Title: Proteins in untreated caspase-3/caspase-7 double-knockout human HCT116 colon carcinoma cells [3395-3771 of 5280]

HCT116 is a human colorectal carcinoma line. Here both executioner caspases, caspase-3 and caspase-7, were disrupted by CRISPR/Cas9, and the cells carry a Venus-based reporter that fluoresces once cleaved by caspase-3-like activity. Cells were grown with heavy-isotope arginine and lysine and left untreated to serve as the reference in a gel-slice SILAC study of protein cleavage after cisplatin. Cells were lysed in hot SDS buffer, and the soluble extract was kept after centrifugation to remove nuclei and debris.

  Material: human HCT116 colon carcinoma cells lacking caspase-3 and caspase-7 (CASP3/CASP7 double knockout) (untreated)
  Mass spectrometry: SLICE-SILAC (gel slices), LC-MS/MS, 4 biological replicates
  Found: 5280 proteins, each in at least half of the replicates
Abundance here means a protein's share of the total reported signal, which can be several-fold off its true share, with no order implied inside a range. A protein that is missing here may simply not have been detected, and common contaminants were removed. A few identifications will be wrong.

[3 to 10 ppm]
Short-chain specific acyl-CoA dehydrogenase, mitochondrial (ACADS); Acyl-CoA-binding domain-containing protein 5 (ACBD5); Aminoacylase-1 (ACY1); Acylphosphatase-2 (ACYP2); Gamma-adducin (ADD3); 2-aminoethanethiol dioxygenase (ADO); Axin interactor, dorsalization-associated protein (AIDA); A-kinase anchor protein 13 (AKAP13); A-kinase anchor protein 17A (AKAP17A); Aldo-keto reductase family 1 member D1 (AKR1D1); Proline-rich AKT1 substrate 1 (AKT1S1); Chitobiosyldiphosphodolichol beta-mannosyltransferase (ALG1); UDP-N-acetylglucosamine transferase subunit ALG13 (ALG13); Anaphase-promoting complex subunit 2 (ANAPC2); Ankyrin repeat and KH domain-containing protein 1 (ANKHD1); MICOS complex subunit MIC27 (APOOL); Amyloid-beta precursor protein (APP); Serine/threonine-protein kinase A-Raf (ARAF); Arf-GAP with Rho-GAP domain, ANK repeat and PH domain-containing protein 1 (ARAP1); ADP-ribosylation factor GTPase-activating protein 3 (ARFGAP3).
Rho guanine nucleotide exchange factor 10 (ARHGEF10); Armadillo repeat-containing protein 1 (ARMC1); Actin-related protein 2/3 complex subunit 1A (ARPC1A); Tether containing UBX domain for GLUT4 (ASPSCR1); ATPase inhibitor, mitochondrial (ATP5IF1); V-type proton ATPase subunit F (ATP6V1F); Ataxin-7-like protein 3B (ATXN7L3B); Methylglutaconyl-CoA hydratase, mitochondrial (AUH); Bromodomain adjacent to zinc finger domain protein 2A (BAZ2A); BET1 homolog (BET1); Protein bicaudal D homolog 2 (BICD2); Myc box-dependent-interacting protein 1 (BIN1); Biogenesis of lysosome-related organelles complex 1 subunit 2 (BLOC1S2); Lys-63-specific deubiquitinase BRCC36 (BRCC3); Protein BRICK1 (BRK1); Mitotic checkpoint serine/threonine-protein kinase BUB1 beta (BUB1B); CDK2-associated and cullin domain-containing protein 1 (CACUL1); Calmodulin-regulated spectrin-associated protein 2 (CAMSAP2); Caspase-8 (CASP8); Caveolae-associated protein 3 (CAVIN3).
E3 ubiquitin-protein ligase CBL (CBL); Cyclin-K (CCNK); Cyclin-L1 (CCNL1); CD151 antigen (CD151); Cell division cycle protein 20 homolog (CDC20); Serine/threonine-protein kinase MRCK gamma (CDC42BPG); Threonylcarbamoyladenosine tRNA methylthiotransferase (CDKAL1); CDKN2AIP N-terminal-like protein (CDKN2AIPNL); Centrosomal protein of 55 kDa (CEP55); Cilia- and flagella-associated protein 298 (CFAP298); Small ribosomal subunit protein mS37 (CHCHD1); Chromodomain-helicase-DNA-binding protein 1-like (CHD1L); Protein cholesin (CHLSN); Charged multivesicular body protein 2a (CHMP2A); Charged multivesicular body protein 6 (CHMP6); Protein CIP2A (CIP2A); Cytoskeleton-associated protein 2 (CKAP2); Polyribonucleotide 5'-hydroxyl-kinase Clp1 (CLP1); Clusterin (CLU); Cap-specific mRNA (nucleoside-2'-O-)-methyltransferase 1 (CMTR1).
CCR4-NOT transcription complex subunit 11 (CNOT11); CCR4-NOT transcription complex subunit 2 (CNOT2); CCR4-NOT transcription complex subunit 7 (CNOT7); Cytochrome c oxidase assembly factor 6 homolog (COA6); Conserved oligomeric Golgi complex subunit 5 (COG5); Conserved oligomeric Golgi complex subunit 6 (COG6); COMM domain-containing protein 2 (COMMD2); COMM domain-containing protein 3 (COMMD3); COMM domain-containing protein 7 (COMMD7); COP9 signalosome complex subunit 7b (COPS7B); Ubiquinone biosynthesis monooxygenase COQ6, mitochondrial (COQ6); Atypical kinase COQ8A, mitochondrial (COQ8A); Serine/threonine-protein phosphatase CPPED1 (CPPED1); Cysteine-rich protein 2 (CRIP2); Dipeptidyl peptidase 1 (CTSC); Pro-cathepsin H (CTSH); CTTNBP2 N-terminal-like protein (CTTNBP2NL); Cytoplasmic tRNA 2-thiolation protein 1 (CTU1); Cytochrome b5 (CYB5A); Dystroglycan 1 (DAG1).
Lipoamide acyltransferase component of branched-chain alpha-keto acid dehydrogenase complex, mitochondrial (DBT); Dynactin subunit 5 (DCTN5); DCN1-like protein 3 (DCUN1D3); DNA damage-binding protein 2 (DDB2); Diacylglycerol kinase alpha (DGKA); Dehydrogenase/reductase SDR family member 1 (DHRS1); Dehydrogenase/reductase SDR family member 4 (DHRS4/DHRS4L2); ATP-dependent RNA helicase DHX33 (DHX33); Endoribonuclease Dicer (DICER1); Dynein axonemal assembly factor 10 (DNAAF10); DnaJ homolog subfamily C member 10 (DNAJC10); Deoxyribonuclease-2-alpha (DNASE2); Protein dpy-30 homolog (DPY30); Segment polarity protein dishevelled homolog DVL-2 (DVL2); eIF-2-alpha kinase GCN2 (EIF2AK4); Eukaryotic translation initiation factor 4 gamma 3 (EIF4G3); Echinoderm microtubule-associated protein-like 3 (EML3); Alpha-endosulfine (ENSA); E1A-binding protein p400 (EP400); Electron transfer flavoprotein-ubiquinone oxidoreductase, mitochondrial (ETFDH).
Exocyst complex component 2 (EXOC2); Oxaloacetate tautomerase FAHD2A, mitochondrial (FAHD2A/FAHD2B); Protein NOXP20 (FAM114A1); Protein FAM118B (FAM118B); Protein FAM241B (FAM241B); F-box only protein 6 (FBXO6); F-box only protein 7 (FBXO7); rRNA-processing protein FCF1 homolog (FCF1); Adrenodoxin, mitochondrial (FDX1); FHF complex subunit HOOK interacting protein 2A (FHIP2A); Peptidyl-prolyl cis-trans isomerase FKBP10 (FKBP10); Flotillin-1 (FLOT1); Ketosamine-3-kinase (FN3KRP); Frataxin, mitochondrial (FXN); FYVE and coiled-coil domain-containing protein 1 (FYCO1); Polypeptide N-acetylgalactosaminyltransferase 1 (GALNT1); Glutamyl-tRNA(Gln) amidotransferase subunit C, mitochondrial (GATC); Glutamine amidotransferase-like class 1 domain-containing protein 1 (GATD1); GRIP and coiled-coil domain-containing protein 1 (GCC1); Ganglioside-induced differentiation-associated protein 1 (GDAP1).
Lysophospholipase D GDPD1 (GDPD1); Ribosome-releasing factor 2, mitochondrial (GFM2); ADP-ribosylation factor-binding protein GGA2 (GGA2); DNA replication complex GINS protein PSF1 (GINS1); Glycolipid transfer protein (GLTP); Golgi SNAP receptor complex member 2 (GOSR2); GPN-loop GTPase 1 (GPN1); Alanine aminotransferase 2 (GPT2); GRIP1-associated protein 1 (GRIPAP1); General transcription factor IIH subunit 1 (GTF2H1); General transcription factor IIH subunit 2-like protein (GTF2H2C/GTF2H2); Translation factor GUF1, mitochondrial (GUF1); Protein deacetylase HDAC6 (HDAC6); Haloacid dehalogenase-like hydrolase domain-containing protein 3 (HDHD3); HEAT repeat-containing protein 3 (HEATR3); Heme-binding protein 2 (HEBP2); Probable helicase with zinc finger domain (HELZ); Protein Hikeshi (HIKESHI); Signal peptide peptidase (HM13); BLOC-2 complex member HPS6 (HPS6).
3-keto-steroid reductase/17-beta-hydroxysteroid dehydrogenase 7 (HSD17B7); Interferon-related developmental regulator 2 (IFRD2); Insulin-like growth factor-binding protein 2 (IGFBP2); Phosphatidylinositol 3,4,5-trisphosphate 5-phosphatase 2 (INPPL1); Integrator complex subunit 12 (INTS12); Integrator complex subunit 14 (INTS14); Integrator complex subunit 5 (INTS5); Integrator complex subunit 6 (INTS6); Interferon regulatory factor 2-binding protein 1 (IRF2BP1); Protein jagunal homolog 1 (JAGN1); KN motif and ankyrin repeat domain-containing protein 2 (KANK2); 3-ketodihydrosphingosine reductase (KDSR); Uncharacterized protein KIAA1671 (KIAA1671); Kinesin-like protein KIF15 (KIF15); Kinesin-like protein KIF3B (KIF3B); Kelch domain-containing protein 4 (KLHDC4); Histone-lysine N-methyltransferase 2A (KMT2A); Small kinetochore-associated protein (KNSTRN); Protein KTI12 homolog (KTI12); Ragulator complex protein LAMTOR4 (LAMTOR4).
Galectin-7 (LGALS7); Galectin-related protein (LGALSL); LIM domain-containing protein 1 (LIMD1); Lysophosphatidylcholine acyltransferase 2 (LPCAT2); Leucine-rich repeat-containing protein 1 (LRRC1); Leucine-rich repeat and WD repeat-containing protein 1 (LRWD1); Complex III assembly factor LYRM7 (LYRM7); E3 ubiquitin-protein transferase MAEA (MAEA); Mitochondrial assembly of ribosomal large subunit protein 1 (MALSU1); Mitogen-activated protein kinase 13 (MAPK13); Protein max (MAX); Muscleblind-like protein 2 (MBNL2); Methylcrotonoyl-CoA carboxylase subunit alpha, mitochondrial (MCCC1); Mapk-regulated corepressor-interacting protein 1 (MCRIP1); Enoyl-[acyl-carrier-protein] reductase, mitochondrial (MECR); Mediator of RNA polymerase II transcription subunit 12 (MED12); Mediator of RNA polymerase II transcription subunit 16 (MED16); Mediator of RNA polymerase II transcription subunit 24 (MED24); Menin (MEN1); 7SK snRNA methylphosphate capping enzyme (MEPCE).
Mitochondrial fission factor (MFF); MICOS complex subunit MIC13 (MICOS13); MIF4G domain-containing protein (MIF4GD); Multiple inositol polyphosphate phosphatase 1 (MINPP1); Myeloid leukemia factor 2 (MLF2); Corrinoid adenosyltransferase MMAB (MMAB); ER membrane protein complex subunit 5 (MMGT1); Mannose-P-dolichol utilization defect 1 protein (MPDU1); DNA-3-methyladenine glycosylase (MPG); M-phase phosphoprotein 6 (MPHOSPH6); Mannose-6-phosphate isomerase (MPI); MRG/MORF4L-binding protein (MRGBP); Large ribosomal subunit protein mL42 (MRPL42); Small ribosomal subunit protein uS11m (MRPS11); Large ribosomal subunit protein mL66 (MRPS18A); Small ribosomal subunit protein uS3m (MRPS24); Protein misato homolog 1 (MSTO1); Myotubularin-related protein 12 (MTMR12); Mevalonate kinase (MVK); Myosin-4 (MYH4).
N-alpha-acetyltransferase 30 (NAA30); Condensin-2 complex subunit G2 (NCAPG2); NCK-interacting protein with SH3 domain (NCKIPSD); Kinetochore protein NDC80 homolog (NDC80); NADH dehydrogenase [ubiquinone] 1 alpha subcomplex assembly factor 3 (NDUFAF3); NADH dehydrogenase [ubiquinone] 1 beta subcomplex subunit 6 (NDUFB6); NADH dehydrogenase [ubiquinone] 1 beta subcomplex subunit 7 (NDUFB7); Protein NEDD1 (NEDD1); Neurofilament medium polypeptide (NEFM); Nuclear factor 1 C-type (NFIC); Neugrin (NGRN); Protein NipSnap homolog 3A (NIPSNAP3A); Nicotinamide/nicotinic acid mononucleotide adenylyltransferase 1 (NMNAT1); NmrA-like family domain-containing protein 1 (NMRAL1); Ribosyldihydronicotinamide dehydrogenase [quinone] (NQO2); Nuclear respiratory factor 1 (NRF1); Non-structural maintenance of chromosomes element 3 homolog (NSMCE3); 5'(3')-deoxyribonucleotidase, cytosolic type (NT5C); Diphosphoinositol polyphosphate phosphohydrolase 2 (NUDT4); ADP-ribose pyrophosphatase, mitochondrial (NUDT9).
ADP-ribose glycohydrolase OARD1 (OARD1); Origin recognition complex subunit 2 (ORC2); Phosphofurin acidic cluster sorting protein 1 (PACS1); Polyadenylate-binding protein-interacting protein 2 (PAIP2); 4'-phosphopantetheine phosphatase (PANK4); Pre-B-cell leukemia transcription factor-interacting protein 1 (PBXIP1); Propionyl-CoA carboxylase alpha chain, mitochondrial (PCCA); Retinal rod rhodopsin-sensitive cGMP 3',5'-cyclic phosphodiesterase subunit delta (PDE6D); Peptide deformylase, mitochondrial (PDF); PDZ and LIM domain protein 2 (PDLIM2); Peroxisomal membrane protein 11B (PEX11B); Peroxisomal biogenesis factor 19 (PEX19/DCAF8); Geranylgeranyl transferase type-1 subunit beta (PGGT1B); Glucose 1,6-bisphosphate synthase (PGM2L1); Polyhomeotic-like protein 3 (PHC3); GPI-anchor transamidase (PIGK); Phosphatidylinositol 5-phosphate 4-kinase type-2 beta (PIP4K2B); Type 1 phosphatidylinositol 4,5-bisphosphate 4-phosphatase (PIP4P1); Pleckstrin-2 (PLEK2); Pleckstrin homology domain-containing family A member 1 (PLEKHA1).
Serine/threonine-protein kinase PLK1 (PLK1); Protein O-glucosyltransferase 1 (POGLUT1); DNA polymerase alpha subunit B (POLA2); DNA polymerase subunit gamma-1 (POLG); DNA-directed RNA polymerase I subunit RPA43 (POLR1F); DNA-directed RNA polymerase II subunit RPB4 (POLR2D); Serum paraoxonase/arylesterase 2 (PON2); Ribonuclease P protein subunit p29 (POP4); POU domain, class 2, transcription factor 1 (POU2F1); Protein phosphatase 1 regulatory subunit 14B (PPP1R14B); Pre-mRNA-processing factor 39 (PRPF39); Proteasome assembly chaperone 3 (PSMG3); Tyrosine-protein phosphatase non-receptor type 12 (PTPN12); Tyrosine-protein phosphatase non-receptor type 2 (PTPN2); Putative peptidyl-tRNA hydrolase PTRHD1 (PTRHD1); Poliovirus receptor (PVR); Sulfhydryl oxidase 2 (QSOX2); Ras-related protein Rab-23 (RAB23); Ras-related protein Rab-2B (RAB2B); Ras-related protein Rab-8B (RAB8B).
Rab GTPase-binding effector protein 2 (RABEP2); Guanine nucleotide exchange factor MSS4 (RABIF); Rac GTPase-activating protein 1 (RACGAP1); Ribosomal biogenesis factor (RBIS); RNA-binding protein 42 (RBM42); RNA-binding motif protein, X-linked 2 (RBMX2); RNA binding motif protein, X-linked-like-1 (RBMXL1); Recombining binding protein suppressor of hairless (RBPJ); RANBP2-like and GRIP domain-containing protein 5/6 (RGPD5); Rhophilin-2 (RHPN2); Serine/threonine-protein kinase RIO1 (RIOK1); E3 ubiquitin-protein ligase RNF114 (RNF114); E3 ubiquitin-protein ligase RNF213 (RNF213); Ribosomal protein S6 kinase beta-1 (RPS6KB1); Ribosomal RNA-processing protein 8 (RRP8); Probable ribosome biogenesis protein RLP24 (RSL24D1); Arginine/serine-rich coiled-coil protein 2 (RSRC2); Protein salvador homolog 1 (SAV1); Splicing factor, arginine/serine-rich 19 (SCAF1); Secretory carrier-associated membrane protein 2 (SCAMP2).
Syndecan-1 (SDC1); Syntenin-1 (SDCBP); SEC14-like protein 2 (SEC14L2); Endophilin-B1 (SH3GLB1); SHC SH2 domain-binding protein 1 (SHCBP1); Paired amphipathic helix protein Sin3b (SIN3B); SIN3-HDAC complex-associated factor (SINHCAF); NAD-dependent protein deacetylase sirtuin-1 (SIRT1); NAD-dependent protein deacylase sirtuin-5, mitochondrial (SIRT5); Superkiller complex protein 3 (SKIC3); Histone RNA hairpin-binding protein (SLBP); Mitochondrial basic amino acids transporter (SLC25A29); Long-chain fatty acid transport protein 4 (SLC27A4); Pre-mRNA-splicing factor SLU7 (SLU7); Structural maintenance of chromosomes protein 6 (SMC6); Nonsense-mediated mRNA decay factor SMG9 (SMG9); Small integral membrane protein 12 (SMIM12); Protein-lysine N-trimethyltransferase SMYD5 (SMYD5); Vacuolar-sorting protein SNF8 (SNF8); Smad nuclear-interacting protein 1 (SNIP1).
Beta-1-syntrophin (SNTB1); Sorting nexin-17 (SNX17); Sorting nexin-18 (SNX18); Sperm-associated antigen 5 (SPAG5); 28S rRNA (uridine-N(3))-methyltransferase (SPOUT1); Serine/arginine-rich splicing factor 4 (SRSF4); START domain-containing protein 10 (STARD10); STING ER exit protein (STEEP1); Serine/threonine-protein kinase 38 (STK38); Dolichyl-diphosphooligosaccharide--protein glycosyltransferase subunit STT3B (STT3B); Syntaxin-10 (STX10); Syntaxin-18 (STX18); Syntaxin-binding protein 4 (STXBP4); Transcription elongation factor SPT4 (SUPT4H1); Pre-mRNA-splicing factor SYF2 (SYF2); Transcription initiation factor TFIID subunit 2 (TAF2); Transcription initiation factor TFIID subunit 6 (TAF6); Antigen peptide transporter 1 (TAP1); Protein TASOR (TASOR); TBC1 domain family member 10B (TBC1D10B).
Tyrosyl-DNA phosphodiesterase 2 (TDP2); Telomeric repeat-binding factor 2 (TERF2); tRNA (32-2'-O)-methyltransferase regulator THADA (THADA); Threonine synthase-like 1 (THNSL1); TRAF-interacting protein with FHA domain-containing protein A (TIFA); Mitochondrial import inner membrane translocase subunit Tim8 A (TIMM8A); Mitochondrial import inner membrane translocase subunit Tim8 B (TIMM8B); Transducin-like enhancer protein 3 (TLE3/TLE2); Talin-2 (TLN2); Transmembrane protein 126A (TMEM126A); Transmembrane protein 201 (TMEM201); Transmembrane protein 209 (TMEM209); Thiol S-methyltransferase TMT1B (TMT1B); Toll-interacting protein (TOLLIP); TOM1-like protein 1 (TOM1L1); Torsin-1A (TOR1A); TOX high mobility group box family member 4 (TOX4); Trafficking protein particle complex subunit 2-like protein (TRAPPC2L); Trafficking protein particle complex subunit 9 (TRAPPC9); Tripartite motif-containing protein 26 (TRIM26).
E3 ubiquitin-protein ligase TRIM32 (TRIM32); Tuberin (TSC2); Testis-specific Y-encoded-like protein 1 (TSPYL1); Gamma-tubulin complex component 6 (TUBGCP6); Terminal uridylyltransferase 7 (TUT7); Thioredoxin-like protein 4A (TXNL4A); Ubiquitin-conjugating enzyme E2 G2 (UBE2G2); Ubiquilin-2 (UBQLN2); 2-hydroxyacylsphingosine 1-beta-galactosyltransferase (UGT8); Protein unc-119 homolog B (UNC119B); Protein unc-13 homolog D (UNC13D); Ubiquinol-cytochrome c reductase complex assembly factor 2 (UQCC2); Ubiquitin carboxyl-terminal hydrolase 36 (USP36); Ubiquitin carboxyl-terminal hydrolase 47 (USP47); Protein UXT (UXT); Vang-like protein 1 (VANGL1); Vacuolar ATPase assembly protein VMA12 (VMA12); Vacuolar ATPase assembly integral membrane protein VMA21 (VMA21); Vacuole membrane protein 1 (VMP1); Vacuolar protein sorting-associated protein 16 homolog (VPS16).
Vacuolar protein sorting-associated protein 37B (VPS37B); Vacuolar protein sorting-associated protein 51 homolog (VPS51); WD repeat-containing protein 89 (WDR89); Serine/threonine-protein kinase WNK1 (WNK1); Exportin-6 (XPO6); Protein YIF1B (YIF1B); Splicing factor YJU2 (YJU2); YTH domain-containing family protein 1 (YTHDF1); Zinc finger CCCH domain-containing protein 7B (ZC3H7B); Zinc finger C3HC-type protein 1 (ZC3HC1); Zinc finger CCHC domain-containing protein 8 (ZCCHC8); AN1-type zinc finger protein 5 (ZFAND5); Zinc finger protein-like 1 (ZFPL1); Zinc finger FYVE domain-containing protein 16 (ZFYVE16); Zinc finger matrin-type protein 2 (ZMAT2); Zinc finger protein 148 (ZNF148); Box C/D snoRNA protein 1 (ZNHIT6).